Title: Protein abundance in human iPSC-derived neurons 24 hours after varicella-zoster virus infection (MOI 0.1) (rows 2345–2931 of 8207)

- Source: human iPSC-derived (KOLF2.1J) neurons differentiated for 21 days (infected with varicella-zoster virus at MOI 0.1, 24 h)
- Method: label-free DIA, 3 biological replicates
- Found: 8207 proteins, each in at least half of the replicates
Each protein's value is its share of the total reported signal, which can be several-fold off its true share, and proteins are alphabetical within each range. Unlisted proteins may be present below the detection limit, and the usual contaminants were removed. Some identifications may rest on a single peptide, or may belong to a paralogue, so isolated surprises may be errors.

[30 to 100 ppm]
- AARS2 Alanine--tRNA ligase, mitochondrial
- ABCB7 Iron-sulfur clusters transporter ABCB7, mitochondrial
- ACADSB Short/branched chain specific acyl-CoA dehydrogenase, mitochondrial
- ACOT8 Acyl-coenzyme A thioesterase 8
- ADAM10 Disintegrin and metalloproteinase domain-containing protein 10
- ADAP1 Arf-GAP with dual PH domain-containing protein 1
- ADGRL2 Adhesion G protein-coupled receptor L2
- AGO4/AGO2/AGO1/… Protein argonaute-4
- AHCYL1 S-adenosylhomocysteine hydrolase-like protein 1
- ALG9 Alpha-1,2-mannosyltransferase ALG9
- ALK ALK tyrosine kinase receptor
- AMER2 APC membrane recruitment protein 2
- ANKS1A Ankyrin repeat and SAM domain-containing protein 1A
- ANP32E Acidic leucine-rich nuclear phosphoprotein 32 family member E
- AP3S2 AP-3 complex subunit sigma-2
- AP5Z1 AP-5 complex subunit zeta-1
- APBA1/APBA2 Amyloid-beta A4 precursor protein-binding family A member 1
- APPL1 DCC-interacting protein 13-alpha
- ARHGEF12 Rho guanine nucleotide exchange factor 12
- ARL15 ADP-ribosylation factor-like protein 15
- ARMCX1 Armadillo repeat-containing X-linked protein 1
- ARMCX2 Armadillo repeat-containing X-linked protein 2
- ARPP19 cAMP-regulated phosphoprotein 19
- ARRB2 Beta-arrestin-2
- ASIC1 Acid-sensing ion channel 1
- ASPSCR1 Tether containing UBX domain for GLUT4
- ATG4B Cysteine protease ATG4B
- ATP8A2 Phospholipid-transporting ATPase IB
- ATPAF1 ATP synthase mitochondrial F1 complex assembly factor 1
- ATPAF2 ATP synthase mitochondrial F1 complex assembly factor 2
- ATXN3 Ataxin-3
- AUH Methylglutaconyl-CoA hydratase, mitochondrial
- B3GAT2/B3GAT3 Galactosylgalactosylxylosylprotein 3-beta-glucuronosyltransferase 2
- BABAM2 BRISC and BRCA1-A complex member 2
- BAX Apoptosis regulator BAX
- BCAR1 Breast cancer anti-estrogen resistance protein 1
- BCKDHA 2-oxoisovalerate dehydrogenase subunit alpha, mitochondrial
- BCKDHB 2-oxoisovalerate dehydrogenase subunit beta, mitochondrial
- BCL7B/BCL7C/BCL7A B-cell CLL/lymphoma 7 protein family member B
- BLVRB Flavin reductase (NADPH)
- BPNT2 Golgi-resident adenosine 3',5'-bisphosphate 3'-phosphatase
- BTF3 Transcription factor BTF3
- C11orf54 Ester hydrolase C11orf54
- C2CD4C C2 calcium-dependent domain-containing protein 4C
- CAMSAP3 Calmodulin-regulated spectrin-associated protein 3
- CARMIL2 Capping protein, Arp2/3 and myosin-I linker protein 2
- CC2D1A Coiled-coil and C2 domain-containing protein 1A
- CCAR1 Cell division cycle and apoptosis regulator protein 1
- CCDC47 PAT complex subunit CCDC47
- CCZ1B/CCZ1 Vacuolar fusion protein CCZ1 homolog B
- CD59 CD59 glycoprotein
- CD63 CD63 antigen
- CDC42EP4 Cdc42 effector protein 4
- CELF4 CUGBP Elav-like family member 4
- CFDP1 Craniofacial development protein 1
- CHLSN Protein cholesin
- CHMP1B Charged multivesicular body protein 1b
- CHMP3 Charged multivesicular body protein 3
- CHMP6 Charged multivesicular body protein 6
- CHMP7 Charged multivesicular body protein 7
- CLGN Calmegin
- CLINT1 Clathrin interactor 1
- CLTCL1 Clathrin heavy chain 2
- CLVS2 Clavesin-2
- CMIP C-Maf-inducing protein
- CNN2 Calponin-2
- CNTNAP5 Contactin-associated protein-like 5
- COA7 Cytochrome c oxidase assembly factor 7
- COPS8 COP9 signalosome complex subunit 8
- COX20 Cytochrome c oxidase assembly protein COX20, mitochondrial
- COX5A Cytochrome c oxidase subunit 5A, mitochondrial
- COX7A2L Cytochrome c oxidase subunit 7A2-like, mitochondrial
- CRBN Protein cereblon
- CTIF CBP80/20-dependent translation initiation factor
- CTSC Dipeptidyl peptidase 1
- DAPK1 Death-associated protein kinase 1
- DCBLD2 Discoidin, CUB and LCCL domain-containing protein 2
- DDX18 ATP-dependent RNA helicase DDX18
- DDX21 Nucleolar RNA helicase 2
- DDX23 Probable ATP-dependent RNA helicase DDX23
- DDX46 Probable ATP-dependent RNA helicase DDX46
- DNAJB5 DnaJ homolog subfamily B member 5
- DNAJC13 DnaJ homolog subfamily C member 13
- DNPH1 5-hydroxymethyl-dUMP N-hydrolase
- DOCK3 Dedicator of cytokinesis protein 3
- DYRK1A/DYRK1B Dual specificity tyrosine-phosphorylation-regulated kinase 1A
- EEFSEC Selenocysteine-specific elongation factor
- EFR3B Protein EFR3 homolog B
- EI24 Etoposide-induced protein 2.4 homolog
- EIF1B/EIF1 Eukaryotic translation initiation factor 1b
- EIF2A Eukaryotic translation initiation factor 2A
- EIF2AK2 Interferon-induced, double-stranded RNA-activated protein kinase
- EIF2B2 Translation initiation factor eIF2B subunit beta
- EIF4E2 Eukaryotic translation initiation factor 4E type 2
- ELP1 Elongator complex protein 1
- ELP3 Elongator complex protein 3
- EMC2 ER membrane protein complex subunit 2
- EMD Emerin
- ENO3 Beta-enolase
- ERAP1 Endoplasmic reticulum aminopeptidase 1
- ERMP1 Endoplasmic reticulum metallopeptidase 1
- EVL Ena/VASP-like protein
- EXOC1 Exocyst complex component 1
- EXOC6B Exocyst complex component 6B
- EXOC8 Exocyst complex component 8
- FAAH Fatty-acid amide hydrolase 1
- FAHD2A/FAHD2B Oxaloacetate tautomerase FAHD2A, mitochondrial
- FAM3C Protein FAM3C
- FBXO22 F-box only protein 22
- FDXR NADPH:adrenodoxin oxidoreductase, mitochondrial
- FECH Ferrochelatase, mitochondrial
- FIP1L1 Pre-mRNA 3'-end-processing factor FIP1
- FN3KRP Ketosamine-3-kinase
- FNTB Protein farnesyltransferase subunit beta
- G6PC3 Glucose-6-phosphatase 3
- GADD45GIP1 Large ribosomal subunit protein mL64
- GALE UDP-glucose 4-epimerase
- GALK1 Galactokinase
- GBA1 Lysosomal acid glucosylceramidase
- GBE1 1,4-alpha-glucan-branching enzyme
- GET1 Guided entry of tail-anchored proteins factor 1
- GGA3 ADP-ribosylation factor-binding protein GGA3
- GLMN Glomulin
- GOLGA2 Golgin subfamily A member 2
- GOLT1B Vesicle transport protein GOT1B
- GORASP2 Golgi reassembly-stacking protein 2
- GRM2 Metabotropic glutamate receptor 2
- GRSF1 G-rich sequence factor 1
- GSN Gelsolin
- GTF2F1 General transcription factor IIF subunit 1
- HABP4 Intracellular hyaluronan-binding protein 4
- HBS1L HBS1-like protein
- HERC4 Probable E3 ubiquitin-protein ligase HERC4
- HEXA Beta-hexosaminidase subunit alpha
- HGF Hepatocyte growth factor
- HIBADH 3-hydroxyisobutyrate dehydrogenase, mitochondrial
- HIP1R Huntingtin-interacting protein 1-related protein
- HMGN2/HMGN4 Non-histone chromosomal protein HMG-17
- HSPBP1 Hsp70-binding protein 1
- HTATSF1 17S U2 SnRNP complex component HTATSF1
- HTRA3/HTRA2 Serine protease HTRA3
- HTT Huntingtin
- IAH1 Isoamyl acetate-hydrolyzing esterase 1 homolog
- IER3IP1 Immediate early response 3-interacting protein 1
- IFIT5 Interferon-induced protein with tetratricopeptide repeats 5
- IGBP1 Immunoglobulin-binding protein 1
- IGFBPL1 Insulin-like growth factor-binding protein-like 1
- ITGA7 Integrin alpha-7
- ITGA9 Integrin alpha-9
- ITM2B Integral membrane protein 2B
- ITPK1 Inositol-tetrakisphosphate 1-kinase
- JAGN1 Protein jagunal homolog 1
- KATNB1 Katanin p80 WD40 repeat-containing subunit B1
- KIAA0513 Uncharacterized protein KIAA0513
- KIF16B Kinesin-like protein KIF16B
- KSR2/KSR1 Kinase suppressor of Ras 2
- LAS1L Ribosomal biogenesis protein LAS1L
- LCLAT1 Lysocardiolipin acyltransferase 1
- LIN7A Protein lin-7 homolog A
- LMAN2L VIP36-like protein
- LRPAP1 Alpha-2-macroglobulin receptor-associated protein
- LRRFIP2 Leucine-rich repeat flightless-interacting protein 2
- LSM7 U6 snRNA-associated Sm-like protein LSm7
- MANF Mesencephalic astrocyte-derived neurotrophic factor
- MAP4K5 Mitogen-activated protein kinase kinase kinase kinase 5
- MAT2B Methionine adenosyltransferase 2 subunit beta
- MCAM Cell surface glycoprotein MUC18
- MCCC2 Methylcrotonoyl-CoA carboxylase beta chain, mitochondrial
- MDGA1 MAM domain-containing glycosylphosphatidylinositol anchor protein 1
- ME3 NADP-dependent malic enzyme, mitochondrial
- MEX3B/MEX3C/MEX3D/… RNA-binding protein MEX3B
- MINPP1 Multiple inositol polyphosphate phosphatase 1
- MPP3 MAGUK p55 subfamily member 3
- MPRIP Myosin phosphatase Rho-interacting protein
- MRPL13 Large ribosomal subunit protein uL13m
- MRPL21 Large ribosomal subunit protein bL21m
- MRPL3 Large ribosomal subunit protein uL3m
- MRPL38 Large ribosomal subunit protein mL38
- MRPL4 Large ribosomal subunit protein uL4m
- MRPL41 Large ribosomal subunit protein mL41
- MRPL44 Large ribosomal subunit protein mL44
- MRPL45 Large ribosomal subunit protein mL45
- MRPL46 Large ribosomal subunit protein mL46
- MRPL9 Large ribosomal subunit protein bL9m
- MRPS16 Small ribosomal subunit protein bS16m
- MRPS2 Small ribosomal subunit protein uS2m
- MRPS25 Small ribosomal subunit protein mS25
- MRPS27 Small ribosomal subunit protein mS27
- MRPS33 Small ribosomal subunit protein mS33
- MRPS5 Small ribosomal subunit protein uS5m
- MRPS7 Small ribosomal subunit protein uS7m
- MRRF Ribosome-recycling factor, mitochondrial
- MSI1 RNA-binding protein Musashi homolog 1
- MT-ND2 NADH-ubiquinone oxidoreductase chain 2
- MT-ND5 NADH-ubiquinone oxidoreductase chain 5
- MTHFD2 Bifunctional methylenetetrahydrofolate dehydrogenase/cyclohydrolase, mitochondrial
- MTMR1 Phosphatidylinositol-3-phosphate phosphatase MTMR1
- MTMR9 Myotubularin-related protein 9
- MVB12B Multivesicular body subunit 12B
- NACAD NAC-alpha domain-containing protein 1
- NDUFAF2 NADH dehydrogenase [ubiquinone] 1 alpha subcomplex assembly factor 2
- NDUFC2 NADH dehydrogenase [ubiquinone] 1 subunit C2
- NF1 Neurofibromin
- NKIRAS2 NF-kappa-B inhibitor-interacting Ras-like protein 2
- NTMT1 N-terminal Xaa-Pro-Lys N-methyltransferase 1
- NTPCR Cancer-related nucleoside-triphosphatase
- NUDT16 U8 snoRNA-decapping enzyme
- NUDT2 Bis(5'-nucleosyl)-tetraphosphatase [asymmetrical]
- NUDT4B/NUDT4 Diphosphoinositol polyphosphate phosphohydrolase NUDT4B
- NUP155 Nuclear pore complex protein Nup155
- NUP160 Nuclear pore complex protein Nup160
- NXF1 Nuclear RNA export factor 1
- OLFM1 Noelin
- OSBPL11 Oxysterol-binding protein-related protein 11
- OSGEP tRNA N6-adenosine threonylcarbamoyltransferase
- OXA1L Mitochondrial inner membrane protein OXA1L
- PALLD Palladin
- PC Pyruvate carboxylase, mitochondrial
- PCDHA3/PCDHA7/PCDHA6/… Protocadherin alpha-3
- PCNP PEST proteolytic signal-containing nuclear protein
- PDE10A cAMP and cAMP-inhibited cGMP 3',5'-cyclic phosphodiesterase 10A
- PDE4B 3',5'-cyclic-AMP phosphodiesterase 4B
- PDPK1 3-phosphoinositide-dependent protein kinase 1
- PDPR Pyruvate dehydrogenase phosphatase regulatory subunit, mitochondrial
- PDXDC2P/PDXDC1 Putative pyridoxal-dependent decarboxylase domain-containing protein 2
- PEA15 Astrocytic phosphoprotein PEA-15
- PELP1 Proline-, glutamic acid- and leucine-rich protein 1
- PGAM2 Phosphoglycerate mutase 2
- PGAP1 GPI inositol-deacylase
- PI4K2A Phosphatidylinositol 4-kinase type 2-alpha
- PICK1 PRKCA-binding protein
- PIGU GPI-anchor transamidase component PIGU
- PIP4K2A Phosphatidylinositol 5-phosphate 4-kinase type-2 alpha
- PIP4P2 Type 2 phosphatidylinositol 4,5-bisphosphate 4-phosphatase
- PITPNM1 Membrane-associated phosphatidylinositol transfer protein 1
- PLCD1 1-phosphatidylinositol 4,5-bisphosphate phosphodiesterase delta-1
- PLCL2 Inactive phospholipase C-like protein 2
- PLEKHA5 Pleckstrin homology domain-containing family A member 5
- PLEKHD1 Pleckstrin homology domain-containing family D member 1
- PLGRKT Plasminogen receptor (KT)
- PLXNA3 Plexin-A3
- PLXNB1 Plexin-B1
- PNN Pinin
- PNPLA8 Calcium-independent phospholipase A2-gamma
- PPFIA2 Liprin-alpha-2
- PPIF Peptidyl-prolyl cis-trans isomerase F, mitochondrial
- PPM1F Protein phosphatase 1F
- PPP3R1 Calcineurin subunit B type 1
- PPP4R1 Serine/threonine-protein phosphatase 4 regulatory subunit 1
- PPP6C Serine/threonine-protein phosphatase 6 catalytic subunit
- PRCP Lysosomal Pro-X carboxypeptidase
- PRKAB1 5'-AMP-activated protein kinase subunit beta-1
- PRKAR1A cAMP-dependent protein kinase type I-alpha regulatory subunit
- PRPF31 U4/U6 small nuclear ribonucleoprotein Prp31
- PRTFDC1 Phosphoribosyltransferase domain-containing protein 1
- PSD2 PH and SEC7 domain-containing protein 2
- PSMD10 26S proteasome non-ATPase regulatory subunit 10
- PTCD3 Small ribosomal subunit protein mS39
- PTK2 Focal adhesion kinase 1
- PTS 6-pyruvoyl tetrahydrobiopterin synthase
- PXN Paxillin
- PYCR2 Pyrroline-5-carboxylate reductase 2
- QTRT1 Queuine tRNA-ribosyltransferase catalytic subunit 1
- R3HCC1 R3H and coiled-coil domain-containing protein 1
- RAI14 Ankycorbin
- RALBP1 RalA-binding protein 1
- RALGAPA1 Ral GTPase-activating protein subunit alpha-1
- RAP1GAP2 Rap1 GTPase-activating protein 2
- RAP2B Ras-related protein Rap-2b
- RAPGEF1 Rap guanine nucleotide exchange factor 1
- RAPGEF3/RAPGEF4 Rap guanine nucleotide exchange factor 3
- RBM12B RNA-binding protein 12B
- RBM17 Splicing factor 45
- RBM3 RNA-binding protein 3
- RCN1 Reticulocalbin-1
- REPS1 RalBP1-associated Eps domain-containing protein 1
- RFK Riboflavin kinase
- RIMS2 Regulating synaptic membrane exocytosis protein 2
- RMC1 Regulator of MON1-CCZ1 complex
- RMDN1 Regulator of microtubule dynamics protein 1
- RMND1 Required for meiotic nuclear division protein 1 homolog
- RNF214 RING finger protein 214
- RP2 Protein XRP2
- RPA2 Replication protein A 32 kDa subunit
- RPA3 Replication protein A 14 kDa subunit
- RPRD1B Regulation of nuclear pre-mRNA domain-containing protein 1B
- RPS6KB1 Ribosomal protein S6 kinase beta-1
- SACS Sacsin
- SARS2 Serine--tRNA ligase, mitochondrial
- SCN4A/SCN1A/SCN8A/… Sodium channel protein type 4 subunit alpha
- SCRIB Protein scribble homolog
- SCRN3 Secernin-3
- SCYL1 N-terminal kinase-like protein
- SDF2 Stromal cell-derived factor 2
- SDR39U1 Epimerase family protein SDR39U1
- SEC23IP SEC23-interacting protein
- SELENOI Ethanolaminephosphotransferase 1
- SERPINB7 Serpin B7
- SH2B2 SH2B adapter protein 2
- SHPK Sedoheptulokinase
- SLC12A5 Solute carrier family 12 member 5
- SLC16A3 Monocarboxylate transporter 4
- SLC29A1 Equilibrative nucleoside transporter 1
- SLC38A1 Sodium-coupled neutral amino acid symporter 1
- SLC44A2 Choline transporter-like protein 2
- SLC5A7 High affinity choline transporter 1
- SMAD4 Mothers against decapentaplegic homolog 4
- SMC3 Structural maintenance of chromosomes protein 3
- SNRNP27 U4/U6.U5 small nuclear ribonucleoprotein 27 kDa protein
- SNRPB2 U2 small nuclear ribonucleoprotein B''
- SNX9 Sorting nexin-9
- SON Protein SON
- SORCS2 VPS10 domain-containing receptor SorCS2
- SORT1 Sortilin
- SPOCK2 Testican-2
- SRGAP1/SRGAP2B SLIT-ROBO Rho GTPase-activating protein 1
- SRP19 Signal recognition particle 19 kDa protein
- SRPK2 SRSF protein kinase 2
- SRPRA Signal recognition particle receptor subunit alpha
- SSR3 Translocon-associated protein subunit gamma
- STK32C Serine/threonine-protein kinase 32C
- STRN Striatin
- SUOX Sulfite oxidase, mitochondrial
- SUPT5H Transcription elongation factor SPT5
- SUPV3L1 ATP-dependent RNA helicase SUPV3L1, mitochondrial
- SURF1 Surfeit locus protein 1
- SVOP Synaptic vesicle 2-related protein
- SYN2 Synapsin-2
- SYN3 Synapsin-3
- TACO1 Translational activator of cytochrome c oxidase 1
- TBC1D13 TBC1 domain family member 13
- TBC1D17 TBC1 domain family member 17
- TBC1D9B TBC1 domain family member 9B
- TBCEL Tubulin-specific chaperone cofactor E-like protein
- TBRG4 FAST kinase domain-containing protein 4
- TCF25 Ribosome quality control complex subunit TCF25
- TDRKH Tudor and KH domain-containing protein
- TEX10 Testis-expressed protein 10
- THEM6 Protein THEM6
- THUMPD1 THUMP domain-containing protein 1
- TIA1 Cytotoxic granule associated RNA binding protein TIA1
- TJP1 Tight junction protein 1
- TKFC Triokinase/FMN cyclase
- TMEM132E Transmembrane protein 132E
- TMSB15B/TMSB15A Thymosin beta-15B
- TMX2 Thioredoxin-related transmembrane protein 2
- TNIK TRAF2 and NCK-interacting protein kinase
- TOM1 Target of Myb1 membrane trafficking protein
- TOM1L2 TOM1-like protein 2
- TOMM40L Mitochondrial import receptor subunit TOM40B
- TP53I3 Quinone oxidoreductase PIG3
- TPD52L1 Tumor protein D53
- TPR Nucleoprotein TPR
- TRAPPC2B/TRAPPC2 Trafficking protein particle complex subunit 2B
- TRAPPC5 Trafficking protein particle complex subunit 5
- TRIQK Triple QxxK/R motif-containing protein
- TRMT112 Multifunctional methyltransferase subunit TRM112-like protein
- TSC2 Tuberin
- TTC9 Tetratricopeptide repeat protein 9A
- TTYH3 Protein tweety homolog 3
- TUBG1 Tubulin gamma-1 chain
- TXNL4A Thioredoxin-like protein 4A
- U2SURP U2 snRNP-associated SURP motif-containing protein
- UBASH3A Ubiquitin-associated and SH3 domain-containing protein A
- UBE2E1 Ubiquitin-conjugating enzyme E2 E1
- UBE2G1 Ubiquitin-conjugating enzyme E2 G1
- UBE4B Ubiquitin conjugation factor E4 B
- UBP1 Upstream-binding protein 1
- UBR1 E3 ubiquitin-protein ligase UBR1
- UBXN7 UBX domain-containing protein 7
- UNC13B Protein unc-13 homolog B
- UPF2 Regulator of nonsense transcripts 2
- UQCC1 Ubiquinol-cytochrome c reductase complex assembly factor 1
- USP12 Ubiquitin carboxyl-terminal hydrolase 12
- USP22 Ubiquitin carboxyl-terminal hydrolase 22
- USP32 Ubiquitin carboxyl-terminal hydrolase 32
- VAV3 Guanine nucleotide exchange factor VAV3
- VKORC1 Vitamin K epoxide reductase complex subunit 1
- VMA21 Vacuolar ATPase assembly integral membrane protein VMA21
- VPS13A Intermembrane lipid transfer protein VPS13A
- VPS26C Vacuolar protein sorting-associated protein 26C
- VPS33B Vacuolar protein sorting-associated protein 33B
- VPS53 Vacuolar protein sorting-associated protein 53 homolog
- WASHC4 WASH complex subunit 4
- WASL Actin nucleation-promoting factor WASL
- WDFY3 WD repeat and FYVE domain-containing protein 3
- WDR44 WD repeat-containing protein 44
- WIPF2 WAS/WASL-interacting protein family member 2
- XKR7 XK-related protein 7
- XRCC1 DNA repair protein XRCC1
- XRN2 5'-3' exoribonuclease 2
- YLPM1 YLP motif-containing protein 1
- ZC3H15 Zinc finger CCCH domain-containing protein 15
- ZFYVE1 Zinc finger FYVE domain-containing protein 1
- ZNF326 DBIRD complex subunit ZNF326
- ZNF638 Zinc finger protein 638

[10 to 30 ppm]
- ABCA3 Phospholipid-transporting ATPase ABCA3
- ABCF2 ATP-binding cassette sub-family F member 2
- ADGRG2 Adhesion G-protein coupled receptor G2
- ADGRL3 Adhesion G protein-coupled receptor L3
- AGRN Agrin
- ALG1 Chitobiosyldiphosphodolichol beta-mannosyltransferase
- AMT Aminomethyltransferase, mitochondrial
- ANTXR1/ANTXR2 Anthrax toxin receptor 1
- AP3M2 AP-3 complex subunit mu-2
- APBB1 Amyloid beta precursor protein binding family B member 1
- ARFGEF3 Brefeldin A-inhibited guanine nucleotide-exchange protein 3
- ARHGEF11 Rho guanine nucleotide exchange factor 11
- ARHGEF2 Rho guanine nucleotide exchange factor 2
- ARIH2 E3 ubiquitin-protein ligase ARIH2
- ARL2BP ADP-ribosylation factor-like protein 2-binding protein
- ARL4C ADP-ribosylation factor-like protein 4C
- ARMC8 Armadillo repeat-containing protein 8
- ARMT1 Damage-control phosphatase ARMT1
- ARSB Arylsulfatase B
- ATG7 Ubiquitin-like modifier-activating enzyme ATG7
- ATP2B2 Plasma membrane calcium-transporting ATPase 2
- ATP2C1 Calcium-transporting ATPase type 2C member 1
- BAG1 BAG family molecular chaperone regulator 1
- BAG5 BAG family molecular chaperone regulator 5
- BAIAP2 BAR/IMD domain-containing adapter protein 2
- C4BPA C4b-binding protein alpha chain
- CBARP Voltage-dependent calcium channel beta subunit-associated regulatory protein
- CCDC22 Coiled-coil domain-containing protein 22
- CCNY Cyclin-Y
- CD151 CD151 antigen
- CHAMP1 Chromosome alignment-maintaining phosphoprotein 1
- CHGA Chromogranin-A
- CHML Rab proteins geranylgeranyltransferase component A 2
- CLDN6 Claudin-6
- CLPTM1L Lipid scramblase CLPTM1L
- COG6 Conserved oligomeric Golgi complex subunit 6
- CPLX1 Complexin-1
- CRTC1 CREB-regulated transcription coactivator 1
- CSTF3 Cleavage stimulation factor subunit 3
- CTSL Procathepsin L
- CUL4A Cullin-4A
- CYLD Ubiquitin carboxyl-terminal hydrolase CYLD
- CYRIA CYFIP-related Rac1 interactor A
- DCC Netrin receptor DCC
- DCUN1D2/DCUN1D1 DCN1-like protein 2
- DIS3 Exosome complex exonuclease RRP44
- DNAJC19 Mitochondrial import inner membrane translocase subunit TIM14
- DOCK11 Dedicator of cytokinesis protein 11
- DPCD Protein DPCD
- DR1 Protein Dr1
- EEA1 Early endosome antigen 1
- EML2 Echinoderm microtubule-associated protein-like 2
- EPPK1 Epiplakin
- ERLIN1 Erlin-1
- EXOSC4 Exosome complex component RRP41
- FABP6 Gastrotropin
- FAM117B Protein FAM117B
- FAM120B Constitutive coactivator of peroxisome proliferator-activated receptor gamma
- FBXO44 F-box only protein 44
- FRY Protein furry homolog
- GABBR1 Gamma-aminobutyric acid type B receptor subunit 1
- GABBR2 Gamma-aminobutyric acid type B receptor subunit 2
- GABRB3 Gamma-aminobutyric acid receptor subunit beta-3
- GCLC Glutamate--cysteine ligase catalytic subunit
- GFOD1 Glucose-fructose oxidoreductase domain-containing protein 1
- GIGYF2 GRB10-interacting GYF protein 2
- GLUL Glutamine synthetase
- GMPPA Mannose-1-phosphate guanylyltransferase regulatory subunit alpha
- GRWD1 Glutamate-rich WD repeat-containing protein 1
- HCCS Holocytochrome c-type synthase
- HDHD3 Haloacid dehalogenase-like hydrolase domain-containing protein 3
- IWS1 Protein IWS1 homolog
- JAM3 Junctional adhesion molecule C
- KALRN Kalirin
- KDM3B Lysine-specific demethylase 3B
- KLC4 Kinesin light chain 4
- KRT8 Keratin, type II cytoskeletal 8
- L2HGDH L-2-hydroxyglutarate dehydrogenase, mitochondrial
- LDAH Lipid droplet-associated hydrolase
- LIG3 DNA ligase 3
- LRRC8A Volume-regulated anion channel subunit LRRC8A
- LYSMD1/LYSMD2 LysM and putative peptidoglycan-binding domain-containing protein 1
- MAGI1 Membrane-associated guanylate kinase, WW and PDZ domain-containing protein 1
- MBOAT7 Membrane-bound acylglycerophosphatidylinositol O-acyltransferase MBOAT7
- METAP2 Methionine aminopeptidase 2
- MLYCD Malonyl-CoA decarboxylase, mitochondrial
- MMAB Corrinoid adenosyltransferase MMAB
- MRPL18 Large ribosomal subunit protein uL18m
- MRPL34 Large ribosomal subunit protein bL34m
- MRPS14 Small ribosomal subunit protein uS14m
- MRPS23 Small ribosomal subunit protein mS23
- MTMR7 Phosphatidylinositol-3-phosphate phosphatase MTMR7
- MTREX Exosome RNA helicase MTR4
- NAT10 RNA cytidine acetyltransferase
- NBAS NBAS subunit of NRZ tethering complex
- NCK1 SH2/SH3 adapter protein NCK1
- NF2 Merlin
- NHP2 H/ACA ribonucleoprotein complex subunit 2
- NISCH Nischarin
- NT5DC3 5'-nucleotidase domain-containing protein 3
- NUDCD2 NudC domain-containing protein 2
- NUP205 Nuclear pore complex protein Nup205
- OSBPL6 Oxysterol-binding protein-related protein 6
- OXR1 Oxidation resistance protein 1
- PACS2 Phosphofurin acidic cluster sorting protein 2
- PCDHB3/PCDHB2 Protocadherin beta-3
- PCDHGB6 Protocadherin gamma-B6
- PDCD2L Programmed cell death protein 2-like
- PDE1B Dual specificity calcium/calmodulin-dependent 3',5'-cyclic nucleotide phosphodiesterase 1B
- PEX5 Peroxisomal targeting signal 1 receptor
- PEX5L PEX5-related protein
- PGM3 Phosphoacetylglucosamine mutase
- PHF14 PHD finger protein 14
- PI4KA Phosphatidylinositol 4-kinase alpha
- PLA2G15 Lysosomal phospholipase A and acyltransferase
- PODXL2 Podocalyxin-like protein 2
- POGZ Pogo transposable element with ZNF domain
- POLR1C DNA-directed RNA polymerases I and III subunit RPAC1
- POMGNT2 Protein O-linked-mannose beta-1,4-N-acetylglucosaminyltransferase 2
- PPP1R1A Protein phosphatase 1 regulatory subunit 1A
- PRP4K Serine/threonine-protein kinase PRP4 homolog
- PRPSAP1 Phosphoribosyl pyrophosphate synthase-associated protein 1
- PSME2 Proteasome activator complex subunit 2
- PTBP3/PTBP1 Polypyrimidine tract-binding protein 3
- PTEN Phosphatidylinositol 3,4,5-trisphosphate 3-phosphatase and dual-specificity protein phosphatase PTEN
- PTPN5 Tyrosine-protein phosphatase non-receptor type 5
- RAB30 Ras-related protein Rab-30
- RAB4B Ras-related protein Rab-4B
- RABEP1 Rab GTPase-binding effector protein 1
- RAPGEF6 Rap guanine nucleotide exchange factor 6
- RECQL ATP-dependent DNA helicase Q1
- RHOT2 Mitochondrial Rho GTPase 2
- RIPOR1 Rho family-interacting cell polarization regulator 1
- RRAGC Ras-related GTP-binding protein C
- RRM1 Ribonucleoside-diphosphate reductase large subunit
- RTL8B/RTL8A/RTL8C Retrotransposon Gag-like protein 8B
- SAFB2 Scaffold attachment factor B2
- SAMD14 Sterile alpha motif domain-containing protein 14
- SCAMP4 Secretory carrier-associated membrane protein 4
- SEMA6D Semaphorin-6D
- SERPINB6/SERPINB8 Serpin B6
- SHPRH E3 ubiquitin-protein ligase SHPRH
- SKIC2 Superkiller complex protein 2
- SLC25A20 Mitochondrial carnitine/acylcarnitine carrier protein
- SLC25A46 Mitochondrial outer membrane protein SLC25A46
- SLC7A6 Y+L amino acid transporter 2
- SLC8A1 Sodium/calcium exchanger 1
- SLC9A6 Sodium/hydrogen exchanger 6
- SMARCD1 SWI/SNF-related matrix-associated actin-dependent regulator of chromatin subfamily D member 1
- SNCB Beta-synuclein
- SNW1 SNW domain-containing protein 1
- SORBS2 Sorbin and SH3 domain-containing protein 2
- SPAG9 C-Jun-amino-terminal kinase-interacting protein 4
- SPCS1 Signal peptidase complex subunit 1
- SPG7 Mitochondrial inner membrane m-AAA protease component paraplegin
- SPOCK3 Testican-3
- SQLE Squalene monooxygenase
- SRSF12 Serine/arginine-rich splicing factor 12
- STAM Signal transducing adapter molecule 1
- STAT1 Signal transducer and activator of transcription 1-alpha/beta
- STAT3 Signal transducer and activator of transcription 3
- SUN2 SUN domain-containing protein 2
- SVBP Small vasohibin-binding protein
- SYT13 Synaptotagmin-13
- TAF15 TATA-binding protein-associated factor 2N
- TAOK2/TAOK1 Serine/threonine-protein kinase TAO2
- TBCK TBC domain-containing protein kinase-like protein
- TCP11L1 T-complex protein 11-like protein 1
- TERF2IP Telomeric repeat-binding factor 2-interacting protein 1
- THNSL1 Threonine synthase-like 1
- TIMM23B/TIMM23 Mitochondrial import inner membrane translocase subunit Tim23B
- TMEFF2 Tomoregulin-2
- TMEM160 Transmembrane protein 160
- TMEM70 Transmembrane protein 70, mitochondrial
- TOR1AIP1 Torsin-1A-interacting protein 1
- TRAPPC2L Trafficking protein particle complex subunit 2-like protein
- TXLNA Alpha-taxilin
- TXNDC12 Thioredoxin domain-containing protein 12
- TXNRD2 Thioredoxin reductase 2, mitochondrial
- UBE2L6 Ubiquitin/ISG15-conjugating enzyme E2 L6
- UBXN4 UBX domain-containing protein 4
- VPS50 Syndetin
- VPS8 Vacuolar protein sorting-associated protein 8 homolog
- WASF3 Actin-binding protein WASF3
- WBP11 WW domain-binding protein 11
- WDR13 WD repeat-containing protein 13
- WDR26 WD repeat-containing protein 26
- WDR5 WD repeat-containing protein 5
- YARS2 Tyrosine--tRNA ligase, mitochondrial
- YIF1B Protein YIF1B
- ZRANB2 Zinc finger Ran-binding domain-containing protein 2